Targeted amine profile of hippocampus from sedentary male F344 rats

This is hippocampal tissue from adult male Fischer 344 rats kept as sedentary controls alongside an 8-week progressive treadmill endurance training program. Controls began at about six months of age and were placed daily on an unmoving treadmill to match handling of the exercised rats. Amino acids and related small amines were quantified against isotope-labelled internal standards by targeted LC-MS/MS.

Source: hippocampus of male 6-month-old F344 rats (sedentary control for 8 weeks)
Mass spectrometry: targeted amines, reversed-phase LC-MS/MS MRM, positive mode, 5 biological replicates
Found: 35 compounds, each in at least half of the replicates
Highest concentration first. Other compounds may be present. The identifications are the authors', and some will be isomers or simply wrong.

Glutamic acid; Glutamine; Taurine; 4-Aminobutyric acid; Aspartic acid; Phosphoethanolamine; Serine; Alanine; Glycine; Threonine; Lysine; Arginine; Ethanolamine; Asparagine; Valine; Leucine; Proline; Tyrosine; Phenylalanine; Cystathionine; Isoleucine; beta-Alanine; Methionine; Histidine; Citrulline; Tryptophan; Cysteine; 1-Methylhistidine.
2-Aminoadipic acid; Ornithine; Carnosine; Hydroxyproline; 2-Aminobutyric acid; 3-Aminoisobutyric acid; Sarcosine.

Essential amino acids such as leucine, valine and phenylalanine sit well below the abundant non-essential ones that brain cells make and recycle. Carnosine is near the bottom, as expected outside muscle.